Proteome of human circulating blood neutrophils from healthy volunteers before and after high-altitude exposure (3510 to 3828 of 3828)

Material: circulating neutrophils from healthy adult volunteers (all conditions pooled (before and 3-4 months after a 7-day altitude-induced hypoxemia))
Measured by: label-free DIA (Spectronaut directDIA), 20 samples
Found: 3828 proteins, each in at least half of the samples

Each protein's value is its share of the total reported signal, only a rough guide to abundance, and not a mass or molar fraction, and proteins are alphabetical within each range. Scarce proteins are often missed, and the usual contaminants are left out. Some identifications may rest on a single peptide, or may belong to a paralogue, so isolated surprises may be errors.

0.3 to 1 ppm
Alpha-2-HS-glycoprotein (AHSG); Rho guanine nucleotide exchange factor 11 (ARHGEF11); Pre-mRNA-splicing factor SPF27 (BCAS2); Bone marrow stromal antigen 2 (BST2); Biotinidase (BTD); Complement C4-A (C4A/C4B); Calcium/calmodulin-dependent protein kinase type 1 (CAMK1); Caspase recruitment domain-containing protein 6 (CARD6); Centrosomal protein 43 (CEP43).
DDB1- and CUL4-associated factor 11 (DCAF11); Dipeptidase 2 (DPEP2); Protein EFR3 homolog A (EFR3A); Endosome/lysosome-associated apoptosis and autophagy regulator 1 (ELAPOR1); UAP56-interacting factor (FYTTD1); Intercellular adhesion molecule 1 (ICAM1); Isocitrate dehydrogenase [NAD] subunit beta, mitochondrial (IDH3B); Immunoglobulin lambda constant 2 (IGLC2/IGLC3); Tyrosine-protein kinase JAK2 (JAK2).
Kynurenine--oxoglutarate transaminase 3 (KYAT3); EKC/KEOPS complex subunit LAGE3 (LAGE3); Leucine-rich PPR motif-containing protein, mitochondrial (LRPPRC); Mediator of RNA polymerase II transcription subunit 1 (MED1); DNA mismatch repair protein Msh2 (MSH2); S-geranylgeranyl-glutathione receptor P2RY8 (P2RY8); Protein mono-ADP-ribosyltransferase PARP12 (PARP12); Plexin domain-containing protein 2 (PLXDC2); RNA-binding protein 15 (RBM15).
Ras-related GTP-binding protein D (RRAGD); Mitochondrial nicotinamide adenine dinucleotide transporter SLC25A52 (SLC25A52/SLC25A51); Small integral membrane protein 11 (SMIM11); Protein TMED8 (TMED8); Transmembrane protein 214 (TMEM214); E3 ubiquitin-protein ligase TRIM38 (TRIM38); Vacuolar protein sorting-associated protein 37A (VPS37A).

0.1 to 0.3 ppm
ATP-binding cassette sub-family C member 6 (ABCC6); Lysophosphatidic acid phosphatase type 6 (ACP6); Actin-related protein 5 (ACTR5); Adhesion G protein-coupled receptor E1 (ADGRE1); Aftiphilin (AFTPH); AP-5 complex subunit beta-1 (AP5B1); AP-5 complex subunit zeta-1 (AP5Z1); Serum amyloid P-component (APCS); Brefeldin A-inhibited guanine nucleotide-exchange protein 2 (ARFGEF2); Ataxin-2-like protein (ATXN2L); Beta-1,3-glucosyltransferase (B3GLCT); Protein BANP (BANP); Bromodomain adjacent to zinc finger domain protein 1A (BAZ1A); Beclin-1 (BECN1); Bisphosphoglycerate mutase (BPGM); Uncharacterized protein C15orf39 (C15orf39); UPF0729 protein C18orf32 (C18orf32); Caspase recruitment domain-containing protein 9 (CARD9).
C-C motif chemokine 23 (CCL23); Cyclin-K (CCNK); ADP-ribosyl cyclase/cyclic ADP-ribose hydrolase 1 (CD38); Cyclin-dependent kinase 2-associated protein 1 (CDK2AP1/CDK2AP2); Rab proteins geranylgeranyltransferase component A 1 (CHM); Charged multivesicular body protein 7 (CHMP7); Putative lipid scramblase CLPTM1 (CLPTM1); CCR4-NOT transcription complex subunit 2 (CNOT2); Death domain-containing protein CRADD (CRADD); Quinone oxidoreductase (CRYZ); Cystatin-M (CST6); C-X-C chemokine receptor type 4 (CXCR4); DDB1- and CUL4-associated factor 7 (DCAF7); Probable ATP-dependent RNA helicase DDX41 (DDX41); DENN domain-containing protein 1A (DENND1A); Pre-mRNA-splicing factor ATP-dependent RNA helicase DHX16 (DHX16); ATP-dependent DNA/RNA helicase DHX36 (DHX36); Pre-mRNA-splicing factor ATP-dependent RNA helicase PRP16 (DHX38).
Endoribonuclease Dicer (DICER1); Dynein axonemal heavy chain 2 (DNAH2); Transcription factor E2F3 (E2F3); Eukaryotic translation initiation factor 4E transporter (EIF4ENIF1); Endoplasmic reticulum membrane protein complex subunit 7 (EMC7); Ectopic P granules protein 5 homolog (EPG5); Endoplasmic reticulum lectin 1 (ERLEC1); Protein FAM50A (FAM50A); Protein furry homolog (FRY); GA-binding protein subunit beta-1 (GABPB1); N-acetylgalactosaminyltransferase 7 (GALNT7); Glucose-fructose oxidoreductase domain-containing protein 2 (GFOD2); Gamma-glutamylaminecyclotransferase (GGACT); GRB10-interacting GYF protein 2 (GIGYF2); Guanine nucleotide-binding protein-like 1 (GNL1); Golgi pH regulator A (GPR89A/GPR89B); Gasdermin-A (GSDMA); General transcription factor 3C polypeptide 5 (GTF3C5).
Histone H2A type 2-C (H2AC20/H2AC18); Histone H2A type 1-B/E (H2AC4/H2AC25/H2AC6); Histone deacetylase 4 (HDAC4); Adenosine 5'-monophosphoramidase HINT2 (HINT2); High mobility group nucleosome-binding domain-containing protein 3 (HMGN3); Probable gluconokinase (IDNK); Integrator complex subunit 4 (INTS4); Integrator complex subunit 5 (INTS5); Importin-4 (IPO4); Interferon regulatory factor 2 (IRF2); Pre-mRNA-splicing factor ISY1 homolog (ISY1); T-cell immunomodulatory protein (ITFG1); Integrin alpha-6 (ITGA6); Kinectin (KTN1); Leptin receptor overlapping transcript-like 1 (LEPROTL1); Phosphatidate phosphatase LPIN2 (LPIN2); Lipoma-preferred partner (LPP); E3 ubiquitin-protein ligase LRSAM1 (LRSAM1).
Leucine-rich repeat and WD repeat-containing protein 1 (LRWD1); Myc-associated zinc finger protein (MAZ); Methyl-CpG-binding domain protein 4 (MBD4); MTOR-associated protein MEAK7 (MEAK7); Mediator of RNA polymerase II transcription subunit 23 (MED23); Methionine aminopeptidase 2 (METAP2); Microfibrillar-associated protein 1 (MFAP1); Proliferation marker protein Ki-67 (MKI67); Vacuolar fusion protein MON1 homolog B (MON1B); MORC family CW-type zinc finger protein 3 (MORC3); DNA-3-methyladenine glycosylase (MPG); Mitochondrial inner membrane protein Mpv17 (MPV17); MSL complex subunit 3 (MSL3); Metaxin-2 (MTX2); Max dimerization protein 1 (MXD1); N-alpha-acetyltransferase 16, NatA auxiliary subunit (NAA16); Alpha-N-acetylglucosaminidase (NAGLU); Nibrin (NBN).
Condensin complex subunit 3 (NCAPG); Nuclear receptor coactivator 7 (NCOA7); Nuclear receptor corepressor 1 (NCOR1); NADPH-dependent diflavin oxidoreductase 1 (NDOR1); NADH dehydrogenase [ubiquinone] 1 beta subcomplex subunit 6 (NDUFB6); Protein NEDD1 (NEDD1); Non-structural maintenance of chromosomes element 3 homolog (NSMCE3); UDP-N-acetylglucosamine--peptide N-acetylglucosaminyltransferase 110 kDa subunit (OGT); Origin recognition complex subunit 3 (ORC3); Prolyl 4-hydroxylase subunit alpha-1 (P4HA1); Bifunctional 3'-phosphoadenosine 5'-phosphosulfate synthase 2 (PAPSS2); Ethanolamine-phosphate cytidylyltransferase (PCYT2); Chronophin (PDXP); PH-interacting protein (PHIP); E3 SUMO-protein ligase PIAS1 (PIAS1); Patatin-like phospholipase domain-containing protein 6 (PNPLA6); Protein O-glucosyltransferase 3 (POGLUT3); DNA-directed RNA polymerase II subunit RPB4 (POLR2D).
Protein arginine N-methyltransferase 2 (PRMT2); Protein PRRC2A (PRRC2A); Proteasome assembly chaperone 1 (PSMG1); Ras-related protein Rab-2B (RAB2B); Rab-3A-interacting protein (RAB3IP); RalA-binding protein 1 (RALBP1); RNA-binding protein 12B (RBM12B); RNA-binding protein 27 (RBM27); Replication factor C subunit 1 (RFC1); E3 ubiquitin-protein ligase rififylin (RFFL); Regulator of G-protein signaling 2 (RGS2); Ribonuclease K6 (RNASE6); E3 ubiquitin-protein ligase RNF126 (RNF126); E3 ubiquitin-protein ligase RNF170 (RNF170); Regulatory-associated protein of mTOR (RPTOR); RWD domain-containing protein 3 (RWDD3); Solute carrier family 12 member 9 (SLC12A9); Zinc transporter SLC39A7 (SLC39A7).
Amino acid transporter heavy chain SLC3A2 (SLC3A2); Solute carrier family 66 member 2 (SLC66A2); Large neutral amino acids transporter small subunit 1 (SLC7A5); SNF-related serine/threonine-protein kinase (SNRK); Signal recognition particle 19 kDa protein (SRP19); StAR-related lipid transfer protein 5 (STARD5); Serine/threonine-protein kinase 11-interacting protein (STK11IP); Striatin-4 (STRN4); Pre-mRNA-splicing factor SYF2 (SYF2); TGF-beta-activated kinase 1 and MAP3K7-binding protein 1 (TAB1); TAF5-like RNA polymerase II p300/CBP-associated factor-associated factor 65 kDa subunit 5L (TAF5L); Transcription initiation factor TFIID subunit 7 (TAF7); Tapasin-related protein (TAPBPL); TBC1 domain family member 10A (TBC1D10A); T-complex protein 11-like protein 1 (TCP11L1); Transmembrane emp24 domain-containing protein 3 (TMED3); Torsin-1A-interacting protein 2 (TOR1AIP2); E3 ubiquitin-protein ligase TRIM33 (TRIM33).
Thyroid receptor-interacting protein 11 (TRIP11); TSC22 domain family protein 3 (TSC22D3); UBX domain-containing protein 6 (UBXN6); UDP-glucose 6-dehydrogenase (UGDH); BRCA1-A complex subunit RAP80 (UIMC1); Upstream stimulatory factor 2 (USF2); Protein virilizer homolog (VIRMA); Vesicle transport through interaction with t-SNAREs homolog 1A (VTI1A); WW domain-containing adapter protein with coiled-coil (WAC); WAS protein family homolog 6 (WASH6P); Pre-mRNA-splicing regulator WTAP (WTAP); DNA repair protein complementing XP-C cells (XPC); Zinc finger CCCH domain-containing protein 13 (ZC3H13); Zinc finger protein 148 (ZNF148); Protein zyg-11 homolog B (ZYG11B).

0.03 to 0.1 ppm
ATP-binding cassette sub-family D member 1 (ABCD1); ATP-binding cassette sub-family E member 1 (ABCE1); A-kinase anchor protein 8-like (AKAP8L); Aldo-keto reductase family 1 member C3 (AKR1C3); DNA dC->dU-editing enzyme APOBEC-3C (APOBEC3C); Autophagy-related protein 16-1 (ATG16L1); Transcriptional regulator ATRX (ATRX); Breakpoint cluster region protein (BCR); Centromere protein V (CENPV); Conserved oligomeric Golgi complex subunit 1 (COG1); Protein cereblon (CRBN); mRNA-decapping enzyme 1A (DCP1A); ATP-dependent RNA helicase DDX3Y (DDX3Y); Probable ATP-dependent RNA helicase DDX60-like (DDX60L); D-glutamate cyclase, mitochondrial (DGLUCY); Dolichol-phosphate mannosyltransferase subunit 3 (DPM3); Dipeptidyl peptidase 8 (DPP8); Dysbindin (DTNBP1); Dual specificity protein phosphatase 22 (DUSP22); ER degradation-enhancing alpha-mannosidase-like protein 1 (EDEM1); Translation initiation factor eIF2B subunit gamma (EIF2B3); Transcription elongation factor 1 homolog (ELOF1); Ena/VASP-like protein (EVL); Fibrinogen beta chain (FGB).
Glomulin (GLMN); G-patch domain and KOW motifs-containing protein (GPKOW); Protein Aster-A (GRAMD1A); Histone H2B type 1-D (H2BC5); 3'-5' exoribonuclease HELZ2 (HELZ2); Porphobilinogen deaminase (HMBS); (3R)-3-hydroxyacyl-CoA dehydrogenase (HSD17B8); Interferon gamma receptor 1 (IFNGR1); Importin-8 (IPO8); Immunity-related GTPase family Q protein (IRGQ); Integrin beta-3 (ITGB3); ER lumen protein-retaining receptor 2 (KDELR2); Protein KHNYN (KHNYN); Mediator of DNA damage checkpoint protein 1 (MDC1); MICAL-like protein 1 (MICALL1); Myocardin-related transcription factor A (MRTFA); Myosin-13 (MYH13); Condensin complex subunit 1 (NCAPD2); NEDD4 family-interacting protein 1 (NDFIP1); Ninjurin-1 (NINJ1); H/ACA ribonucleoprotein complex subunit 3 (NOP10); Nucleoredoxin (NXN); ORM1-like protein 3 (ORMDL3); Astrocytic phosphoprotein PEA-15 (PEA15).
Mitochondrial-processing peptidase subunit alpha (PMPCA); Periphilin-1 (PPHLN1); Proteasome assembly chaperone 2 (PSMG2); Rab GTPase-activating protein 1 (RABGAP1); Rap guanine nucleotide exchange factor 2 (RAPGEF2); RING finger and CHY zinc finger domain-containing protein 1 (RCHY1); Replication factor C subunit 2 (RFC2); Protein scribble homolog (SCRIB/LRRC1); N-terminal kinase-like protein (SCYL1); Succinate dehydrogenase [ubiquinone] cytochrome b small subunit, mitochondrial (SDHD); Protein transport protein Sec23B (SEC23B); Semaphorin-4D (SEMA4D); Sentrin-specific protease 8 (SENP8); Sharpin (SHARPIN); Suppressor of IKBKE 1 (SIKE1); Signal-regulatory protein beta-2 (SIRPB2); Peroxisomal membrane protein PMP34 (SLC25A17); Heme transporter HRG1 (SLC48A1); Kanadaptin (SLC4A1AP); Sodium- and chloride-dependent taurine transporter (SLC6A6); Sphingomyelin phosphodiesterase 3 (SMPD3); Sushi domain-containing protein 3 (SUSD3); Telomeric repeat-binding factor 1 (TERF1); Telomeric repeat-binding factor 2 (TERF2).
Transmembrane protein 102 (TMEM102); Tumor necrosis factor ligand superfamily member 13B (TNFSF13B); Mitochondrial import receptor subunit TOM7 homolog (TOMM7); Hamartin (TSC1); Twinfilin-1 (TWF1); Ubiquitin carboxyl-terminal hydrolase 48 (USP48); Vacuolar protein sorting-associated protein 37C (VPS37C); Vacuolar protein sorting-associated protein 54 (VPS54); YY1-associated factor 2 (YAF2); Zinc finger and BTB domain-containing protein 47 (ZBTB47/ZNF652); Palmitoyltransferase ZDHHC2 (ZDHHC2).

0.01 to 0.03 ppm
ATPase family gene 2 protein homolog A (AFG2A); DNA dC->dU-editing enzyme APOBEC-3F (APOBEC3F/APOBEC3D); Coiled-coil domain-containing protein 186 (CCDC186); CCR4-NOT transcription complex subunit 10 (CNOT10); DnaJ homolog subfamily A member 3, mitochondrial (DNAJA3); Mitochondrial import inner membrane translocase subunit TIM14 (DNAJC19); E1A-binding protein p400 (EP400); Golgin subfamily A member 3 (GOLGA3).
Probable E3 ubiquitin-protein ligase HERC3 (HERC3); Immunoglobulin heavy constant gamma 4 (IGHG4); BTB/POZ domain-containing adapter for CUL3-mediated RhoA degradation protein 3 (KCTD10); Major facilitator superfamily domain-containing protein 9 (MFSD9); Nucleoside diphosphate kinase, mitochondrial (NME4); Nuclear exosome regulator NRDE2 (NRDE2); NUAK family SNF1-like kinase 2 (NUAK2); Pyroglutamyl-peptidase 1 (PGPEP1).
PHD finger protein 6 (PHF6); Serine/threonine-protein phosphatase 1 regulatory subunit 10 (PPP1R10); Peptidyl-tRNA hydrolase 2, mitochondrial (PTRH2); Inactive rhomboid protein 2 (RHBDF2); CMP-sialic acid transporter (SLC35A1); Zinc transporter ZIP9 (SLC39A9); Structural maintenance of chromosomes protein 4 (SMC4); Sphingomyelin phosphodiesterase 2 (SMPD2).
Spatacsin (SPG11); Double-stranded RNA-binding protein Staufen homolog 2 (STAU2); TGF-beta receptor type-1 (TGFBR1); Trimeric intracellular cation channel type B (TMEM38B); TOM1-like protein 2 (TOM1L2); TNF receptor-associated factor 2 (TRAF2); Zinc finger FYVE domain-containing protein 1 (ZFYVE1); MYND-type zinc finger-containing chromatin reader ZMYND8 (ZMYND8).

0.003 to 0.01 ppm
Ceramide synthase 6 (CERS6); Dolichyldiphosphatase 1 (DOLPP1); BLOC-2 complex member HPS6 (HPS6); PHD finger protein 1 (PHF1); Protein POF1B (POF1B); Protein preY, mitochondrial (PYURF); SEC14-like protein 1 (SEC14L1); Telomere length regulation protein TEL2 homolog (TELO2); Zinc finger FYVE domain-containing protein 26 (ZFYVE26).

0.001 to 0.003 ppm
Protein CASC3 (CASC3); Centriolin (CNTRL).